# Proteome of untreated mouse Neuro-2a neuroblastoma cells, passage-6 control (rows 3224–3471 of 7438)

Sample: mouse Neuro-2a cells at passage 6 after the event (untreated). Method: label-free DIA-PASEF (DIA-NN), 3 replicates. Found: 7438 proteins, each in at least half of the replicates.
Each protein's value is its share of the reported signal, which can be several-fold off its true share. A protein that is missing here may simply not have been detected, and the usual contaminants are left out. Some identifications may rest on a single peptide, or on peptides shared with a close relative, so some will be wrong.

symbol	protein	share (ppm)
Zranb2	Zinc finger Ran-binding domain-containing protein 2	49
Phf6	PHD finger protein 6	49
Eif4enif1	Eukaryotic translation initiation factor 4E transporter	49
Hdhd5	Haloacid dehalogenase-like hydrolase domain-containing 5	49
Tmem165	Putative divalent cation/proton antiporter TMEM165	49
Xrcc1	DNA repair protein XRCC1	49
Acat2	Acetyl-CoA acetyltransferase, cytosolic	49
Krt19/Krt14/Krt17/…	Keratin, type I cytoskeletal 19	49
Micu1	Calcium uptake protein 1, mitochondrial	49
Tmem70	Transmembrane protein 70, mitochondrial	49
Adar	Double-stranded RNA-specific adenosine deaminase	49
Zc3h4	Zinc finger CCCH domain-containing protein 4	48
Wdr11	WD repeat-containing protein 11	48
Tbl1x	F-box-like/WD repeat-containing protein TBL1X	48
Map3k3	Mitogen-activated protein kinase kinase kinase 3	48
Dpp7	Dipeptidyl peptidase 2	48
Snx8	Sorting nexin-8	48
Cers6	Ceramide synthase 6	48
Cwc22	Pre-mRNA-splicing factor CWC22 homolog	48
Mecp2	Methyl-CpG-binding protein 2	48
Iqsec1	IQ motif and SEC7 domain-containing protein 1	48
Mlycd	Malonyl-CoA decarboxylase, mitochondrial	48
Ttf2	Transcription termination factor 2	48
Ube3a	Ubiquitin-protein ligase E3A	48
Virma	Protein virilizer homolog	48
Wasf2	Actin-binding protein WASF2	48
Cebpb	CCAAT/enhancer-binding protein beta	48
Fanci	Fanconi anemia group I protein homolog	48
Brox	BRO1 domain-containing protein BROX	48
Pinx1	PIN2/TERF1-interacting telomerase inhibitor 1	48
Stam2	Signal transducing adapter molecule 2	48
Polr2g	DNA-directed RNA polymerase II subunit RPB7	48
Edem3	ER degradation-enhancing alpha-mannosidase-like protein 3	48
Cox4i2	Cytochrome c oxidase subunit 4 isoform 2, mitochondrial	48
Scamp2	Secretory carrier-associated membrane protein 2	48
Stx18	Syntaxin-18	48
Plgrkt	Plasminogen receptor (KT)	48
Cdc26	Anaphase-promoting complex subunit CDC26	48
Slc6a15	Sodium-dependent neutral amino acid transporter B(0)AT2	48
Septin4	Septin-4	48
Gtpbp10	GTP-binding protein 10	48
Parp14	Protein mono-ADP-ribosyltransferase PARP14	48
Enoph1	Enolase-phosphatase E1	48
IntS13	Integrator complex subunit 13	48
Wdr83	WD repeat domain-containing protein 83	48
Spryd4	SPRY domain-containing protein 4	48
Cmas	N-acylneuraminate cytidylyltransferase	48
Tpm2	Tropomyosin beta chain	48
Serf2	Small EDRK-rich factor 2	48
Hck	Tyrosine-protein kinase HCK	48
Msi1	RNA-binding protein Musashi homolog 1	47
Gcsh	Glycine cleavage system H protein, mitochondrial	47
Nit2	Omega-amidase NIT2	47
Arfip1	Arfaptin-1	47
Zfp62	Zinc finger protein 62	47
Hsd17b7	3-keto-steroid reductase/17-beta-hydroxysteroid dehydrogenase 7	47
Sirt2	NAD-dependent protein deacetylase sirtuin-2	47
Plaa	Phospholipase A-2-activating protein	47
Cadm4	Cell adhesion molecule 4	47
Spag5	Sperm-associated antigen 5	47
Mfsd10	Major facilitator superfamily domain-containing protein 10	47
Nampt	Nicotinamide phosphoribosyltransferase	47
Knop1	Lysine-rich nucleolar protein 1	47
Ltbp4	Latent-transforming growth factor beta-binding protein 4	47
Bckdk	Branched-chain alpha-ketoacid dehydrogenase kinase	47
Psmb3	Proteasome subunit beta type-3	47
Orc5	Origin recognition complex subunit 5	47
Huwe1	E3 ubiquitin-protein ligase HUWE1	47
Cul4a	Cullin-4A	47
Sephs1	Selenide, water dikinase 1	47
Chmp5	Charged multivesicular body protein 5	47
Mageb6b2	MAGE family member B6B1	47
Nkx2-5	Homeobox protein Nkx-2.5	47
Reps1	RalBP1-associated Eps domain-containing protein 1	47
Pcid2	PCI domain-containing protein 2	47
Khdc4	KH homology domain-containing protein 4	47
Pak1ip1	p21-activated protein kinase-interacting protein 1	47
Rps6ka2	Ribosomal protein S6 kinase alpha-2	47
Retreg2	Reticulophagy regulator 2	47
Fbxo2	F-box only protein 2	47
Lmbrd2	G-protein coupled receptor-associated protein LMBRD2	47
Tp53	Cellular tumor antigen p53	47
Nsmce3	Non-structural maintenance of chromosomes element 3 homolog	47
Ctnna1	Catenin alpha-1	47
Sh3glb1	Endophilin-B1	47
Nubpl	Iron-sulfur cluster transfer protein NUBPL	47
Lyplal1	Lysophospholipase-like protein 1	47
Plk1	Serine/threonine-protein kinase PLK1	47
Ptp4a1	Protein tyrosine phosphatase type IVA 1	46
Wdr76	WD repeat-containing protein 76	46
Cebpzos	Protein CEBPZOS	46
Cdk17	Cyclin-dependent kinase 17	46
Lgals3bp	Galectin-3-binding protein	46
Aga	N(4)-(beta-N-acetylglucosaminyl)-L-asparaginase	46
Sil1	Nucleotide exchange factor SIL1	46
Gtf3c2	General transcription factor 3C polypeptide 2	46
Msrb2	Methionine-R-sulfoxide reductase B2, mitochondrial	46
Mta3	Metastasis-associated protein MTA3	46
Csk	Tyrosine-protein kinase CSK	46
Arhgap30/Arhgap32/Arhgap33	Rho GTPase-activating protein 30	46
Sgip1	SH3-containing GRB2-like protein 3-interacting protein 1	46
Zcchc8	Zinc finger CCHC domain-containing protein 8	46
Tapbp	Tapasin	46
Tom1l2	TOM1-like protein 2	46
Srgap1/Srgap2	SLIT-ROBO Rho GTPase-activating protein 1	46
Phldb1	Pleckstrin homology-like domain family B member 1	46
Dgkz	Diacylglycerol kinase zeta	46
Zzz3	ZZ-type zinc finger-containing protein 3	46
Gps1	COP9 signalosome complex subunit 1	46
Nsl1	Kinetochore-associated protein NSL1 homolog	46
Phc1	Polyhomeotic-like protein 1	46
Abcc3	ATP-binding cassette sub-family C member 3	46
Slain2	SLAIN motif-containing protein 2	46
Coq3	Ubiquinone biosynthesis O-methyltransferase, mitochondrial	46
Strn4	Striatin-4	46
Ddr2	Discoidin domain-containing receptor 2	46
Smim1	Small integral membrane protein 1	46
Herc2	E3 ubiquitin-protein ligase HERC2	46
Akr1b8	Aldose reductase-related protein 2	46
Gm49416	Uncharacterized protein C11orf98 homolog	46
Rnf40	E3 ubiquitin-protein ligase BRE1B	46
Gucy1b1	Guanylate cyclase soluble subunit beta-1	46
Gatb	Glutamyl-tRNA(Gln) amidotransferase subunit B, mitochondrial	46
Acad10	Acyl-CoA dehydrogenase family member 10	46
Fcho2	F-BAR domain only protein 2	46
Zbtb10	Zinc finger and BTB domain-containing 10	46
Ngrn	Neugrin	46
Morc2a	ATPase MORC2A	46
Dtymk	Thymidylate kinase	46
Tmed8	Protein TMED8	45
Cul7/Cul9	Cullin-7	45
Vps13a	Intermembrane lipid transfer protein VPS13A	45
Prcc	Papillary Renal Cell carcinoma (Translocation-associated)	45
Crocc	Rootletin	45
Gnaq	Guanine nucleotide-binding protein G(q) subunit alpha	45
Cap2/Cap1	Adenylyl cyclase-associated protein 2	45
Lgals9	Galectin-9	45
C2cd2l	Phospholipid transfer protein C2CD2L	45
Ctbp2	C-terminal-binding protein 2	45
Bckdhb	2-oxoisovalerate dehydrogenase subunit beta, mitochondrial	45
Cox20	Cytochrome c oxidase assembly protein COX20, mitochondrial	45
Sugp1	SURP and G-patch domain-containing protein 1	45
Clcn6	H(+)/Cl(-) exchange transporter 6	45
Wipi1	WD repeat domain phosphoinositide-interacting protein 1	45
Cnot7	CCR4-NOT transcription complex subunit 7	45
Ccnt1	Cyclin-T1	45
Znf462	Zinc finger protein 462	45
Ncaph2	Condensin-2 complex subunit H2	45
Crot	Peroxisomal carnitine O-octanoyltransferase	45
Cbr4	3-oxoacyl-[acyl-carrier-protein] reductase	45
Cnst	Consortin	45
Tefm	Transcription elongation factor, mitochondrial	45
Alg13	UDP-N-acetylglucosamine transferase subunit ALG13	45
Acox1	Peroxisomal acyl-coenzyme A oxidase 1	45
Cnot10	CCR4-NOT transcription complex subunit 10	45
Cnot4	CCR4-NOT transcription complex subunit 4	45
Acta2/Actc1/Actg2	Actin, aortic smooth muscle	45
Heatr3	HEAT repeat-containing protein 3	45
Celf3	CUGBP Elav-like family member 3	45
Pir	Pirin	45
Senp1	Sentrin-specific protease 1	45
Elapor2	Endosome/lysosome-associated apoptosis and autophagy regulator family member 2	45
Znf622	Cytoplasmic 60S subunit biogenesis factor ZNF622	45
Sap30l	Histone deacetylase complex subunit SAP30L	45
Top3a	DNA topoisomerase 3-alpha	45
Rad50	DNA repair protein RAD50	45
Dnah2	Dynein axonemal heavy chain 2	45
Coro1a	Coronin-1A	45
Cul2	Cullin-2	45
Urb2	URB2 ribosome biogenesis 2 homolog (S. cerevisiae)	44
Pgap1	GPI inositol-deacylase	44
Fmnl2	Formin-like protein 2	44
Rab39b	Ras-related protein Rab-39B	44
Itpr2/Itpr1	Inositol 1,4,5-trisphosphate-gated calcium channel ITPR2	44
Kdsr	3-ketodihydrosphingosine reductase	44
Nop9	Nucleolar protein 9	44
Mpc2	Mitochondrial pyruvate carrier 2	44
Hdhd3	Haloacid dehalogenase-like hydrolase domain-containing protein 3	44
Gtf3c4	General transcription factor 3C polypeptide 4	44
Rab4a	Ras-related protein Rab-4A	44
Ppil3	Peptidyl-prolyl cis-trans isomerase-like 3	44
Hnrnpdl	Heterogeneous nuclear ribonucleoprotein D-like	44
Slc35a1	CMP-sialic acid transporter	44
Zfx	Zinc finger X-chromosomal protein	44
Nfyc	Nuclear transcription factor Y subunit gamma	44
Mcub	Calcium uniporter regulatory subunit MCUb, mitochondrial	44
Washc5	WASH complex subunit 5	44
Cd2ap	CD2-associated protein	44
Smarcd2	SWI/SNF-related matrix-associated actin-dependent regulator of chromatin subfamily D member 2	44
Commd10	COMM domain-containing protein 10	44
Prpf38a	Pre-mRNA-splicing factor 38A	44
Irf2	Interferon regulatory factor 2	44
Smc6	Structural maintenance of chromosomes protein 6	44
Stxbp5	Syntaxin-binding protein 5	44
Vps26b	Vacuolar protein sorting-associated protein 26B	44
Niban1	Protein Niban 1	44
Nbea	Neurobeachin	44
Jade1	Protein Jade-1	44
Ubac2	Ubiquitin-associated domain-containing protein 2	44
Wdr48	WD repeat-containing protein 48	44
Rab24	Ras-related protein Rab-24	44
Ubl7	Ubiquitin-like protein 7	44
Abcc1	Multidrug resistance-associated protein 1	44
Atraid	All-trans retinoic acid-induced differentiation factor	44
Tle2/Tle3/Tle4/…	Transducin-like enhancer protein 2	44
Smap1	Stromal membrane-associated protein 1	44
Tab1	TGF-beta-activated kinase 1 and MAP3K7-binding protein 1	43
Pcnt	Pericentrin	43
Dnajc21	DnaJ homolog subfamily C member 21	43
Cib1	Calcium and integrin-binding protein 1	43
Eno2	Gamma-enolase	43
Gnptg	N-acetylglucosamine-1-phosphotransferase subunit gamma	43
Rps6kb1	Ribosomal protein S6 kinase beta-1	43
Tgfbr1	TGF-beta receptor type-1	43
Cdca5	Sororin	43
Gemin2	Gem-associated protein 2	43
Bnip3l	BCL2/adenovirus E1B 19 kDa protein-interacting protein 3-like	43
Wdr89	WD repeat-containing protein 89	43
Dcaf7	DDB1- and CUL4-associated factor 7	43
Rad17	Cell cycle checkpoint protein RAD17	43
Sec23ip	SEC23-interacting protein	43
Spart	Spartin	43
Minpp1	Multiple inositol polyphosphate phosphatase 1	43
Dppa4	Developmental pluripotency-associated protein 4	43
Tmc6	Transmembrane channel-like protein 6	43
Grcc10	Protein C10	43
Dgcr8	Microprocessor complex subunit DGCR8	43
Dhrsx	Polyprenol dehydrogenase	43
Ing4/Ing5	Inhibitor of growth protein 4	43
Asrgl1	Isoaspartyl peptidase/L-asparaginase	43
Igfbp4	Insulin-like growth factor-binding protein 4	43
Pofut1	GDP-fucose protein O-fucosyltransferase 1	43
Cmpk2	UMP-CMP kinase 2, mitochondrial	43
Slc39a14	Metal cation symporter ZIP14	43
Sec24d	Sec24-related gene family, member D (S. cerevisiae)	43
Tnk2	Activated CDC42 kinase 1	43
Ppp2r5d	Serine/threonine-protein phosphatase 2A 56 kDa regulatory subunit	43
Rpusd4	Pseudouridylate synthase RPUSD4, mitochondrial	43
Strn	Striatin	43
Rai1	Retinoic acid-induced protein 1	43
Rras2	Ras-related protein R-Ras2	43
Pbx1/Pbx3	Pre-B-cell leukemia transcription factor 1	43
Tor1aip2	Torsin-1A-interacting protein 2	43
Chst11	Carbohydrate sulfotransferase 11	43
Smc5	Structural maintenance of chromosomes protein 5	43
Eml4	Echinoderm microtubule-associated protein-like 4	43
Tmed3	Transmembrane emp24 domain-containing protein 3	43
Ndufaf5	Arginine-hydroxylase NDUFAF5, mitochondrial	43